# Mus musculus Mfap2, Microfibrillar-associated protein 2

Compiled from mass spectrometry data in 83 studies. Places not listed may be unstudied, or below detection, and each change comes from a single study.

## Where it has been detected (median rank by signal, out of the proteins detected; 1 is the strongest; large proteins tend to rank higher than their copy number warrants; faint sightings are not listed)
  back skin dermis; no. 180 of 1900 (1 study)
  ear dermis; no. 350 of 2000 (1 study)
  thoracic aorta; no. 710 of 7900 (1 study)
  amniotic fluid; no. 190 of 530 (1 study)
  skin; no. 840 of 5400 (2 studies, 790 to 900)
  superior mesenteric artery; no. 650 of 2400 (1 study)
  cardiac outflow tract; no. 1100 of 6200 (1 study)
  lung; no. 1200 of 7100 (6 studies, 510 to 3000)
  subcutaneous adipose tissue; no. 1200 of 6200 (2 studies)
  soleus muscle; no. 1100 of 4200 (3 studies, 840 to 1400)
  colon (Mus musculus with Citrobacter rodentium); no. 1200 of 4700 (1 study)
  subcutaneous white adipose tissue; no. 1500 of 6900 (2 studies, 530 to 2500)
  ovary; no. 1500 of 6900 (2 studies, 730 to 2400)
  orthotopic ovarian tumor; no. 590 of 930 (1 study)
  cecal submucosal edema; no. 880 of 2100 (1 study)
  stomach; no. 1800 of 8000 (2 studies, 1100 to 2500)
  lung tumor; no. 1700 of 5500 (1 study)
  gonadal white adipocytes; no. 2000 of 7600 (1 study)
  right atrium; no. 1800 of 5500 (2 studies, 1000 to 2600)
  right ventricle; no. 1700 of 4600 (3 studies, 1200 to 2000)
  cerebrospinal fluid; no. 1100 of 1900 (1 study)
  kidney glomerulus; no. 2400 of 8800 (1 study)
  heart; no. 1800 of 4800 (7 studies, 870 to 3300)
  sciatic nerve; no. 2200 of 6400 (5 studies, 1000 to 3000)
  flexor digitorum brevis muscle; no. 1100 of 1700 (1 study)
  visceral adipose tissue; no. 2200 of 6300 (2 studies, 2000 to 2500)
  somites; no. 2500 of 7500 (1 study)
  gastrocnemius muscle; no. 2000 of 4700 (2 studies, 1800 to 2300)
  left ventricle; no. 2000 of 4600 (3 studies, 1100 to 2300)
  skeletal muscle; no. 2400 of 5600 (4 studies, 890 to 4000)
  brown adipose tissue; no. 2500 of 6000 (3 studies, 1400 to 4000)
  mammary xenograft tumor (Homo sapiens with Mus musculus); no. 3000 of 8100 (1 study)
  intestine; no. 3000 of 7800 (2 studies, 1700 to 4300)
  quadriceps muscle; no. 2300 of 4700 (2 studies, 2000 to 2600)
  pancreas; no. 3100 of 7900 (1 study)
  glomerulus; no. 3100 of 7400 (2 studies, 840 to 5300)
  paw skin; no. 3000 of 6900 (2 studies, 2700 to 3300)
  liver-recruited macrophages; no. 2500 of 4600 (1 study)
  forepaw; no. 2200 of 3500 (1 study)
  Neuro-2a cells; no. 2300 of 3500 (1 study)
  dorsal root ganglion; no. 3800 of 8800 (2 studies, 3200 to 4400)
  kidney; no. 3400 of 6000 (5 studies, 2300 to 3600)
  blood myeloid cells; no. 3400 of 6000 (1 study)
  colon; no. 4200 of 8800 (1 study)
  small intestine; no. 4200 of 6900 (1 study)
  adipose tissue; no. 4500 of 6500 (1 study)
  lung fibroblasts; no. 4800 of 7100 (1 study)
  anterior presomitic mesoderm; no. 5300 of 7800 (1 study)
  testis; no. 5900 of 8600 (1 study)
  glomeruli; no. 6600 of 9700 (1 study)

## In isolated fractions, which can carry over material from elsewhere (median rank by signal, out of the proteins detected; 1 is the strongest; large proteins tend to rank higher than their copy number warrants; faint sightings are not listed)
  tail tendon, high salt/SDS extract; no. 44 of 1100 (1 study)
  tail tendon, soluble fraction; no. 110 of 2600 (1 study)
  lung, nuclear extract; no. 240 of 7400 (1 study)
  liver, extracellular matrix; no. 220 of 2800 (1 study)
  heart, decellularized extracellular matrix; no. 610 of 2600 (1 study)
  lung, extracellular vesicles; no. 750 of 2600 (1 study)
  gonadal white adipocytes, culture medium; no. 1900 of 6900 (1 study)

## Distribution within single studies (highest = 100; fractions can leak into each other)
  sciatic nerve 100, dorsal root ganglion 56, paw skin 54, dorsal spinal cord 9

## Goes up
  mouse embryonic fibroblasts and early iPSC colonies during reprogramming with Yamanaka factors | day 3 vs day 0 of reprogramming, CYLD-deficient | 2-fold (n=3)
  secretome of cultured mouse dermal fibroblasts | Fbn1 G234D/G234D homozygous mutant vs wild type | 1.8-fold (n=3)
  kidney of adult mice | unilateral ureteral obstruction vs sham operation | quantified only in UUO (n=5)
  livers of adult female mice after 24 h fasting | hepatocyte Tsc1 knockout vs wild type | 1.4-fold (n=4)
  livers of adult female mice after 24 h fasting | hepatocyte Tsc1 knockout with RagA GTP vs wild type | 2-fold (n=4)
  oocytes isolated from mouse ovaries | postnatal day 15 vs day 10 | 5.4-fold (n=6)
  laser-microdissected type IIa fibers of soleus and tibialis anterior muscle from mice | homozygous R349P desmin knock-in vs wild type, type IIa fibers | 2.8-fold (n=3)
  tail tendon of 18-week-old female C57BL/6J mice, high-salt and SDS extract fraction | oim/oim vs wild type, C57BL/6J background | 4.1-fold (n=3)

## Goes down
  amniotic fluid of mouse fetuses | day 15 vs day 13 | 2.9-fold (n=3)
  decellularized extracellular matrix of colon from mice | DSS colitis day 80 vs healthy | 2.1-fold (n=5)
  medium conditioned for 24 h by gonadal white adipose tissue adipocytes from high-fat-diet-fed mice | medium from Atg7 knockout adipocytes vs medium from wild type adipocytes, both on high-fat diet | 2.2-fold (n=4)
  intestinal epithelial cells isolated from the colon of mice | wild-type Citrobacter rodentium infection vs uninfected | 1.5-fold (n=2)
  kidney of C57BL/6J mice | 4 weeks vs 1 week of age | 6-fold (n=10)
  quiescent primary lung fibroblasts from mice, grown to confluence in culture | 450 mOsm/l medium vs 350 mOsm/l control, both at 37 °C | 1.6-fold (n=2)
  sciatic nerve of 4-week-old male mice | spared nerve injury vs sham surgery, 7 days after | 1.9-fold (n=6)
  back skin of adult mice | zileuton vs vehicle gel, both with imiquimod | 1.6-fold (n=6)
  spleen of C57BL/6J mice | 4 weeks vs 1 week of age | 3.2-fold (n=10)

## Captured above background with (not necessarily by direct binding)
  affinity pull-downs from cultured mouse cells | wild-type bait pull-down vs control pull-down | quantified only in wild-type bait (n=3)
  chromatin immunoprecipitates from formaldehyde-crosslinked lung of C57BL/6N mice | BMAL1 pull-down vs IgG control, ZT4 | 2.2-fold (n=3)

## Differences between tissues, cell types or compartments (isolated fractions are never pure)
  Mus musculus | brain capillary fraction vs whole brain lysate | 17-fold higher (n=4)
  Mus musculus | dorsal spinal cord vs dorsal root ganglia | 6.1-fold lower (n=6)
  Mus musculus nuclear extract | kidney vs liver, ZT4 | quantified only in Kidney ZT4 (n=3)
  Mus musculus nuclear extract | kidney vs liver, ZT7 | quantified only in Kidney ZT7 (n=3)
  Mus musculus nuclear extract | lung vs liver, ZT7 | quantified only in Lung ZT7 (n=3)
  Mus musculus | somites vs anterior PSM | 11-fold higher (n=3)

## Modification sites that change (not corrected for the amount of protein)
  T76 O-GalNAc glycosylation (P55002): submandibular gland of six-month-old female mice | Galnt3 knockout vs wild type | 1.4-fold higher (n=2)
  T76 O-GalNAc glycosylation (P55002): submandibular gland of six-month-old male mice | Galnt3 knockout vs wild type | 2.1-fold higher (n=2)
  T87 O-GalNAc glycosylation (P55002): submandibular gland of six-month-old male mice | Galnt3 knockout vs wild type | 1.4-fold higher (n=2)